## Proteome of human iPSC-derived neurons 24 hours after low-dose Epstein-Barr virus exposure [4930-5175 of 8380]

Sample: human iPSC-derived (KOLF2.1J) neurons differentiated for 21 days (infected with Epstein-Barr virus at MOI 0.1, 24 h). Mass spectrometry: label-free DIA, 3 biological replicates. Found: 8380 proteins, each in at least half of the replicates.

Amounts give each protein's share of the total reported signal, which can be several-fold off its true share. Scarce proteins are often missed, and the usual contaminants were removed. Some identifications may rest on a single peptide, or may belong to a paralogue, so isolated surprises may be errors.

rank	gene	accession	protein	amount (ppm)	found in
4930	SPAG7	O75391	Sperm-associated antigen 7	10	3/3
4931	TMEM181	Q9P2C4	Transmembrane protein 181	10	3/3
4932	SPATS2	Q86XZ4	Spermatogenesis-associated serine-rich protein 2	10	3/3
4933	SUGP1	Q8IWZ8	SURP and G-patch domain-containing protein 1	10	3/3
4934	C17orf75	Q9HAS0	Protein Njmu-R1	10	3/3
4935	TNS1	Q9HBL0	Tensin-1	10	3/3
4936	EP400	Q96L91	E1A-binding protein p400	10	3/3
4937	NSUN5	Q96P11	28S rRNA (cytosine-C(5))-methyltransferase	10	3/3
4938	NAA16	Q6N069	N-alpha-acetyltransferase 16, NatA auxiliary subunit	10	3/3
4939	CERS2	Q96G23	Ceramide synthase 2	10	3/3
4940	SCUBE3	Q8IX30	Signal peptide, CUB and EGF-like domain-containing protein 3	10	3/3
4941	PEDS1	A5PLL7	Plasmanylethanolamine desaturase 1	10	3/3
4942	TLN1	Q9Y490	Talin-1	10	3/3
4943	ZC3H14	Q6PJT7	Zinc finger CCCH domain-containing protein 14	10	3/3
4944	MINDY1	Q8N5J2	Ubiquitin carboxyl-terminal hydrolase MINDY-1	10	3/3
4945	UTP6	Q9NYH9	U3 small nucleolar RNA-associated protein 6 homolog	10	3/3
4946	ARL5B	Q96KC2	ADP-ribosylation factor-like protein 5B	10	3/3
4947	TTI1	O43156	TELO2-interacting protein 1 homolog	10	3/3
4948	EXOSC1	Q9Y3B2	Exosome complex component CSL4	10	3/3
4949	COX7B	P24311	Cytochrome c oxidase subunit 7B, mitochondrial	10	3/3
4950	CHRNA3	P32297	Neuronal acetylcholine receptor subunit alpha-3	10	3/3
4951	LRBA	P50851	Lipopolysaccharide-responsive and beige-like anchor protein	10	3/3
4952	SIRT1	Q96EB6	NAD-dependent protein deacetylase sirtuin-1	10	3/3
4953	NBN	O60934	Nibrin	10	3/3
4954	MRPL53	Q96EL3	Large ribosomal subunit protein mL53	10	3/3
4955	MLF2	Q15773	Myeloid leukemia factor 2	10	3/3
4956	SANBR	Q6NSI8	SANT and BTB domain regulator of class switch recombination	10	3/3
4957	TEX2	Q8IWB9	Testis-expressed protein 2	10	3/3
4958	POLR1D	P0DPB6	DNA-directed RNA polymerases I and III subunit RPAC2	10	3/3
4959	KCTD10	Q9H3F6	BTB/POZ domain-containing adapter for CUL3-mediated RhoA degradation protein 3	10	3/3
4960	SLC33A1	O00400	Acetyl-coenzyme A transporter 1	10	3/3
4961	CACNG2	Q9Y698	Voltage-dependent calcium channel gamma-2 subunit	9.9	3/3
4962	ADCY6	O43306	Adenylate cyclase type 6	9.9	3/3
4963	RWDD4	Q6NW29	RWD domain-containing protein 4	9.9	3/3
4964	GDPD5	Q8WTR4	Glycerophosphodiester phosphodiesterase domain-containing protein 5	9.9	3/3
4965	PTPRU	Q92729	Receptor-type tyrosine-protein phosphatase U	9.9	3/3
4966	NUP58	Q9BVL2	Nucleoporin p58/p45	9.9	3/3
4967	COMMD3	Q9UBI1	COMM domain-containing protein 3	9.9	3/3
4968	CYTH1	Q15438	Cytohesin-1	9.9	3/3
4969	RCOR3	Q9P2K3	REST corepressor 3	9.9	3/3
4970	KDM5C	P41229	Lysine-specific demethylase 5C	9.9	3/3
4971	SAMD4B	Q5PRF9	Protein Smaug homolog 2	9.9	3/3
4972	TMPPE	Q6ZT21	Transmembrane protein with metallophosphoesterase domain	9.9	3/3
4973	GNL2	Q13823	Nucleolar GTP-binding protein 2	9.9	3/3
4974	MAPK14	Q16539	Mitogen-activated protein kinase 14	9.9	3/3
4975	SIPA1L3	O60292	Signal-induced proliferation-associated 1-like protein 3	9.9	3/3
4976	KDM5B	Q9UGL1	Lysine-specific demethylase 5B	9.9	3/3
4977	PPP1R3E	Q9H7J1	Protein phosphatase 1 regulatory subunit 3E	9.9	3/3
4978	TSPY8/TSPY4/TSPY3/…	P0CW00	Testis-specific Y-encoded protein 8	9.9	3/3
4979	MOCS2	O96033	Molybdopterin synthase sulfur carrier subunit	9.8	3/3
4980	PHRF1	Q9P1Y6	PHD and RING finger domain-containing protein 1	9.8	3/3
4981	SARAF	Q96BY9	Store-operated calcium entry-associated regulatory factor	9.8	3/3
4982	DNAJC5	Q9H3Z4	DnaJ homolog subfamily C member 5	9.8	3/3
4983	MMP24	Q9Y5R2	Matrix metalloproteinase-24	9.8	2/3
4984	LIMD2	Q9BT23	LIM domain-containing protein 2	9.8	3/3
4985	RNF220	Q5VTB9	E3 ubiquitin-protein ligase RNF220	9.8	3/3
4986	PI4KB	Q9UBF8	Phosphatidylinositol 4-kinase beta	9.8	3/3
4987	TBC1D22B	Q9NU19	TBC1 domain family member 22B	9.8	3/3
4988	USE1	Q9NZ43	Vesicle transport protein USE1	9.8	3/3
4989	C8orf33	Q9H7E9	UPF0488 protein C8orf33	9.8	3/3
4990	TMEM214	Q6NUQ4	Transmembrane protein 214	9.8	3/3
4991	DYNC2H1	Q8NCM8	Cytoplasmic dynein 2 heavy chain 1	9.8	3/3
4992	MAU2	Q9Y6X3	MAU2 chromatid cohesion factor homolog	9.8	3/3
4993	SCUBE1	Q8IWY4	Signal peptide, CUB and EGF-like domain-containing protein 1	9.8	3/3
4994	FCF1	Q9Y324	rRNA-processing protein FCF1 homolog	9.8	3/3
4995	CBLL1	Q75N03	E3 ubiquitin-protein ligase Hakai	9.8	3/3
4996	SLC25A53	Q5H9E4	Solute carrier family 25 member 53	9.7	3/3
4997	TCEAL5/TCEAL3	Q5H9L2	Transcription elongation factor A protein-like 5	9.7	3/3
4998	KCNH2/KCNH6	Q12809	Voltage-gated inwardly rectifying potassium channel KCNH2	9.7	3/3
4999	DES	P17661	Desmin	9.7	2/3
5000	AMIGO1	Q86WK6	Amphoterin-induced protein 1	9.7	3/3
5001	RALGAPA2	Q2PPJ7	Ral GTPase-activating protein subunit alpha-2	9.7	3/3
5002	EXOSC3	Q9NQT5	Exosome complex component RRP40	9.7	3/3
5003	PNMA8B	Q9ULN7	Paraneoplastic antigen-like protein 8B	9.7	3/3
5004	CHP1	Q99653	Calcineurin B homologous protein 1	9.7	3/3
5005	TMA16	Q96EY4	Translation machinery-associated protein 16	9.7	3/3
5006	TRIM27	P14373	Zinc finger protein RFP	9.7	3/3
5007	IMP4	Q96G21	U3 small nucleolar ribonucleoprotein protein IMP4	9.7	3/3
5008	DPY19L3	Q6ZPD9	Protein C-mannosyl-transferase DPY19L3	9.7	3/3
5009	ZPR1	O75312	Zinc finger protein ZPR1	9.7	3/3
5010	CLN5	O75503	Bis(monoacylglycero)phosphate synthase CLN5	9.7	3/3
5011	SLC25A40	Q8TBP6	Mitochondrial glutathione transporter SLC25A40	9.7	3/3
5012	ARB2A	Q8WUF8	Cotranscriptional regulator ARB2A	9.7	3/3
5013	EXOSC6	Q5RKV6	Exosome complex component MTR3	9.7	3/3
5014	RBM27	Q9P2N5	RNA-binding protein 27	9.7	3/3
5015	CHD1	O14646	Chromodomain-helicase-DNA-binding protein 1	9.7	3/3
5016	ULK1	O75385	Serine/threonine-protein kinase ULK1	9.7	3/3
5017	EXTL3	O43909	Exostosin-like 3	9.7	3/3
5018	SGPP1	Q9BX95	Sphingosine-1-phosphate phosphatase 1	9.7	3/3
5019	FAM8A1	Q9UBU6	Protein FAM8A1	9.7	3/3
5020	RMND5A	Q9H871	E3 ubiquitin-protein transferase RMND5A	9.7	3/3
5021	TEX264	Q9Y6I9	Testis-expressed protein 264	9.6	3/3
5022	OGFOD1	Q8N543	Prolyl 3-hydroxylase OGFOD1	9.6	3/3
5023	PLEKHH3	Q7Z736	Pleckstrin homology domain-containing family H member 3	9.6	3/3
5024	PEX16	Q9Y5Y5	Peroxisomal membrane protein PEX16	9.6	3/3
5025	HMCES	Q96FZ2	Abasic site processing protein HMCES	9.6	3/3
5026	CLSTN1	O94985	Calsyntenin-1	9.6	3/3
5027	RBM34	P42696	RNA-binding protein 34	9.6	3/3
5028	NRF1	Q16656	Nuclear respiratory factor 1	9.6	3/3
5029	FAM118B	Q9BPY3	Protein FAM118B	9.6	3/3
5030	MED12	Q93074	Mediator of RNA polymerase II transcription subunit 12	9.6	3/3
5031	DIMT1	Q9UNQ2	Dimethyladenosine transferase	9.6	3/3
5032	EIF2AK4	Q9P2K8	eIF-2-alpha kinase GCN2	9.6	3/3
5033	ST8SIA1	Q92185	Alpha-N-acetylneuraminide alpha-2,8-sialyltransferase	9.6	3/3
5034	STXBP6	Q8NFX7	Syntaxin-binding protein 6	9.6	3/3
5035	DCAF5	Q96JK2	DDB1- and CUL4-associated factor 5	9.5	3/3
5036	OLFM3	Q96PB7	Noelin-3	9.5	3/3
5037	BLTP3B	A0JNW5	Bridge-like lipid transfer protein family member 3B	9.5	3/3
5038	MED14	O60244	Mediator of RNA polymerase II transcription subunit 14	9.5	3/3
5039	CMSS1	Q9BQ75	Protein CMSS1	9.5	3/3
5040	TUB	P50607	Tubby protein homolog	9.5	3/3
5041	PSME1	Q06323	Proteasome activator complex subunit 1	9.5	3/3
5042	GALT	P07902	Galactose-1-phosphate uridylyltransferase	9.5	3/3
5043	SRBD1	Q8N5C6	S1 RNA-binding domain-containing protein 1	9.5	3/3
5044	TTC9B	Q8N6N2	Tetratricopeptide repeat protein 9B	9.5	3/3
5045	MLH1	P40692	DNA mismatch repair protein Mlh1	9.5	3/3
5046	MAPK11	Q15759	Mitogen-activated protein kinase 11	9.5	3/3
5047	SLC7A3	Q8WY07	Cationic amino acid transporter 3	9.5	3/3
5048	FAM171A1	Q5VUB5	Protein FAM171A1	9.5	3/3
5049	GGCX	P38435	Vitamin K-dependent gamma-carboxylase	9.5	3/3
5050	PLEKHO1	Q53GL0	Pleckstrin homology domain-containing family O member 1	9.5	3/3
5051	CAMK1	Q14012	Calcium/calmodulin-dependent protein kinase type 1	9.5	3/3
5052	PCM1	Q15154	Pericentriolar material 1 protein	9.4	3/3
5053	KCNB2/KCNB1	Q92953	Potassium voltage-gated channel subfamily B member 2	9.4	3/3
5054	SREBF2	Q12772	Sterol regulatory element-binding protein 2	9.4	3/3
5055	PRMT8	Q9NR22	Protein arginine N-methyltransferase 8	9.4	3/3
5056	SCPEP1	Q9HB40	Retinoid-inducible serine carboxypeptidase	9.4	3/3
5057	SBNO1	A3KN83	Protein strawberry notch homolog 1	9.4	3/3
5058	UBAC1	Q9BSL1	Ubiquitin-associated domain-containing protein 1	9.4	3/3
5059	SDC1	P18827	Syndecan-1	9.4	3/3
5060	GRM8/GRM7	O00222	Metabotropic glutamate receptor 8	9.4	3/3
5061	GSTCD	Q8NEC7	Glutathione S-transferase C-terminal domain-containing protein	9.4	3/3
5062	DTD2	Q96FN9	D-aminoacyl-tRNA deacylase 2	9.4	3/3
5063	SLC52A2/SLC52A1	Q9HAB3	Solute carrier family 52, riboflavin transporter, member 2	9.4	3/3
5064	RBFOX3	A6NFN3	RNA binding protein fox-1 homolog 3	9.4	3/3
5065	MEX3D	Q86XN8	RNA-binding protein MEX3D	9.4	3/3
5066	RB1	P06400	Retinoblastoma-associated protein	9.4	3/3
5067	MIPEP	Q99797	Mitochondrial intermediate peptidase	9.4	3/3
5068	PLCH2	O75038	1-phosphatidylinositol 4,5-bisphosphate phosphodiesterase eta-2	9.4	3/3
5069	PIK3R4	Q99570	Phosphoinositide 3-kinase regulatory subunit 4	9.4	3/3
5070	DNAJB12	Q9NXW2	DnaJ homolog subfamily B member 12	9.3	3/3
5071	SEMA3E	O15041	Semaphorin-3E	9.3	3/3
5072	VSTM2L	Q96N03	V-set and transmembrane domain-containing protein 2-like protein	9.3	3/3
5073	KCNJ6	P48051	G protein-activated inward rectifier potassium channel 2	9.3	3/3
5074	UTP14A	Q9BVJ6	U3 small nucleolar RNA-associated protein 14 homolog A	9.3	3/3
5075	PCSK2	P16519	Neuroendocrine convertase 2	9.3	3/3
5076	PRUNE2	Q8WUY3	Protein prune homolog 2	9.3	3/3
5077	TDP1	Q9NUW8	Tyrosyl-DNA phosphodiesterase 1	9.3	3/3
5078	MDP1	Q86V88	Magnesium-dependent phosphatase 1	9.3	3/3
5079	GRK6	P43250	G protein-coupled receptor kinase 6	9.3	3/3
5080	SMC5	Q8IY18	Structural maintenance of chromosomes protein 5	9.3	3/3
5081	RIOK1	Q9BRS2	Serine/threonine-protein kinase RIO1	9.3	3/3
5082	STARD7	Q9NQZ5	StAR-related lipid transfer protein 7, mitochondrial	9.3	3/3
5083	SH3GL3	Q99963	Endophilin-A3	9.3	3/3
5084	ATP11B	Q9Y2G3	Phospholipid-transporting ATPase IF	9.3	3/3
5085	PTPRJ	Q12913	Receptor-type tyrosine-protein phosphatase eta	9.3	3/3
5086	RABEP2	Q9H5N1	Rab GTPase-binding effector protein 2	9.3	3/3
5087	IQGAP2	Q13576	Ras GTPase-activating-like protein IQGAP2	9.3	3/3
5088	IVNS1ABP	Q9Y6Y0	Influenza virus NS1A-binding protein	9.3	3/3
5089	LAMTOR1	Q6IAA8	Ragulator complex protein LAMTOR1	9.3	3/3
5090	ACACB	O00763	Acetyl-CoA carboxylase 2	9.3	3/3
5091	CGGBP1	Q9UFW8	CGG triplet repeat-binding protein 1	9.3	3/3
5092	ARHGEF4	Q9NR80	Rho guanine nucleotide exchange factor 4	9.3	3/3
5093	CHD3	Q12873	Chromodomain-helicase-DNA-binding protein 3	9.3	3/3
5094	PPP2R1B	P30154	Serine/threonine-protein phosphatase 2A 65 kDa regulatory subunit A beta isoform	9.3	3/3
5095	AFF4	Q9UHB7	AF4/FMR2 family member 4	9.2	3/3
5096	ATP11A	P98196	Phospholipid-transporting ATPase IH	9.2	3/3
5097	KLHDC8B	Q8IXV7	Kelch domain-containing protein 8B	9.2	3/3
5098	SMDT1	Q9H4I9	Essential MCU regulator, mitochondrial	9.2	3/3
5099	MPHOSPH8	Q99549	M-phase phosphoprotein 8	9.2	3/3
5100	SPINT2	O43291	Kunitz-type protease inhibitor 2	9.2	3/3
5101	DLL3	Q9NYJ7	Delta-like protein 3	9.2	3/3
5102	HMBS	P08397	Porphobilinogen deaminase	9.2	3/3
5103	SYNGAP1	Q96PV0	Ras/Rap GTPase-activating protein SynGAP	9.2	3/3
5104	DCAF1	Q9Y4B6	DDB1- and CUL4-associated factor 1	9.2	3/3
5105	TMEM164	Q5U3C3	Transmembrane protein 164	9.2	3/3
5106	RBBP6	Q7Z6E9	E3 ubiquitin-protein ligase RBBP6	9.2	3/3
5107	GPRC5B	Q9NZH0	G-protein coupled receptor family C group 5 member B	9.2	3/3
5108	BAZ2A	Q9UIF9	Bromodomain adjacent to zinc finger domain protein 2A	9.2	3/3
5109	DAG1	Q14118	Dystroglycan 1	9.2	3/3
5110	MTMR12	Q9C0I1	Myotubularin-related protein 12	9.2	3/3
5111	DNAJC17	Q9NVM6	DnaJ homolog subfamily C member 17	9.2	3/3
5112	P3H1	Q32P28	Prolyl 3-hydroxylase 1	9.2	3/3
5113	HIRA	P54198	Protein HIRA	9.2	3/3
5114	KIRREL1	Q96J84	Kin of IRRE-like protein 1	9.2	3/3
5115	MIB1	Q86YT6	E3 ubiquitin-protein ligase MIB1	9.2	3/3
5116	MGST2	Q99735	Microsomal glutathione S-transferase 2	9.2	3/3
5117	CPNE5/CPNE8	Q9HCH3	Copine-5	9.2	3/3
5118	HEATR6	Q6AI08	HEAT repeat-containing protein 6	9.2	3/3
5119	UQCC2	Q9BRT2	Ubiquinol-cytochrome c reductase complex assembly factor 2	9.2	3/3
5120	NTRK1	P04629	High affinity nerve growth factor receptor	9.2	3/3
5121	BRAT1	Q6PJG6	Integrator complex assembly factor BRAT1	9.1	3/3
5122	F8A1	P23610	40-kDa huntingtin-associated protein	9.1	3/3
5123	TBPL2/TBP	Q6SJ96	TATA box-binding protein-like 2	9.1	3/3
5124	LDLR	P01130	Low-density lipoprotein receptor	9.1	3/3
5125	SCN2B	O60939	Sodium channel regulatory subunit beta-2	9.1	3/3
5126	TENM3	Q9P273	Teneurin-3	9.1	3/3
5127	SURF2	Q15527	Surfeit locus protein 2	9.1	3/3
5128	NUDT1	P36639	Oxidized purine nucleoside triphosphate hydrolase	9.1	3/3
5129	MCMBP	Q9BTE3	Mini-chromosome maintenance complex-binding protein	9.1	3/3
5130	ENTPD6	O75354	Ectonucleoside triphosphate diphosphohydrolase 6	9.1	3/3
5131	SIK3	Q9Y2K2	Serine/threonine-protein kinase SIK3	9.1	3/3
5132	DECR1	Q16698	2,4-dienoyl-CoA reductase [(3E)-enoyl-CoA-producing], mitochondrial	9.1	3/3
5133	BIRC2	Q13490	Baculoviral IAP repeat-containing protein 2	9.1	3/3
5134	HSP90AB3P	Q58FF7	Putative heat shock protein HSP 90-beta-3	9.1	2/3
5135	SIN3B	O75182	Paired amphipathic helix protein Sin3b	9.1	3/3
5136	BLTP1	Q2LD37	Bridge-like lipid transfer protein family member 1	9.1	3/3
5137	UNC45A	Q9H3U1	Protein unc-45 homolog A	9.1	3/3
5138	CIAO2A	Q9H5X1	Cytosolic iron-sulfur assembly component 2A	9.1	3/3
5139	FUT11	Q495W5	GDP-fucose protein O-fucosyltransferase 4	9.1	3/3
5140	STS	P08842	Steryl-sulfatase	9.1	3/3
5141	GNPNAT1	Q96EK6	Glucosamine 6-phosphate N-acetyltransferase	9.1	3/3
5142	INTS9	Q9NV88	Integrator complex subunit 9	9	3/3
5143	USP46	P62068	Ubiquitin carboxyl-terminal hydrolase 46	9	3/3
5144	SDC3	O75056	Syndecan-3	9	2/3
5145	INTS2	Q9H0H0	Integrator complex subunit 2	9	3/3
5146	ELOA	Q14241	Elongin-A	9	3/3
5147	GUCY1A1	Q02108	Guanylate cyclase soluble subunit alpha-1	9	3/3
5148	MED18	Q9BUE0	Mediator of RNA polymerase II transcription subunit 18	9	3/3
5149	COMMD7	Q86VX2	COMM domain-containing protein 7	9	3/3
5150	MLST8	Q9BVC4	Target of rapamycin complex subunit LST8	9	3/3
5151	PLS3	P13797	Plastin-3	9	3/3
5152	ZFYVE9	O95405	Zinc finger FYVE domain-containing protein 9	9	3/3
5153	DCP1B	Q8IZD4	mRNA-decapping enzyme 1B	9	3/3
5154	UPRT	Q96BW1	Uracil phosphoribosyltransferase homolog	9	3/3
5155	COX15	Q7KZN9	Heme A synthase COX15	9	3/3
5156	HDAC5	Q9UQL6	Histone deacetylase 5	9	3/3
5157	MRPL30	Q8TCC3	Large ribosomal subunit protein uL30m	9	3/3
5158	PTOV1/MED25	Q86YD1	Prostate tumor-overexpressed gene 1 protein	9	3/3
5159	LMO3	Q8TAP4	LIM domain only protein 3	9	3/3
5160	PIKFYVE	Q9Y2I7	1-phosphatidylinositol 3-phosphate 5-kinase	9	3/3
5161	KPNA5	O15131	Importin subunit alpha-6	9	3/3
5162	PCP4	P48539	Calmodulin regulator protein PCP4	9	3/3
5163	RCAN3	Q9UKA8	Calcipressin-3	9	3/3
5164	PTPRN2	Q92932	Receptor-type tyrosine-protein phosphatase N2	9	3/3
5165	OSBPL7	Q9BZF2	Oxysterol-binding protein-related protein 7	9	3/3
5166	MRPL51	Q4U2R6	Large ribosomal subunit protein mL51	9	3/3
5167	FRRS1L	Q9P0K9	DOMON domain-containing protein FRRS1L	9	3/3
5168	SHC2	P98077	SHC-transforming protein 2	8.9	3/3
5169	UBE2A	P49459	Ubiquitin-conjugating enzyme E2 A	8.9	3/3
5170	EPM2A	O95278	Laforin	8.9	3/3
5171	LRP8	Q14114	Low-density lipoprotein receptor-related protein 8	8.9	3/3
5172	NOP16	Q9Y3C1	Nucleolar protein 16	8.9	3/3
5173	CDC40	O60508	Pre-mRNA-processing factor 17	8.9	3/3
5174	MMTAG2	Q9BU76	Multiple myeloma tumor-associated protein 2	8.9	3/3
5175	NTHL1	P78549	Endonuclease III-like protein 1	8.9	3/3